# ehd3, EH domain-containing protein 3 in Danio rerio

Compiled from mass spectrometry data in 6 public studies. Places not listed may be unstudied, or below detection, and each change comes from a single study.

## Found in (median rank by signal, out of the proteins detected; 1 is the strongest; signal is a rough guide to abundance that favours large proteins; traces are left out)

PAC2 cells — no. 1100 of 6400 (1 study)
embryo — no. 970 of 1500 (1 study)
eye — no. 1400 of 2700 (1 study)
larval trunk — no. 2100 of 5700 (1 study)
liver — no. 2400 of 5200 (1 study)
atrium — no. 3100 of 5300 (1 study)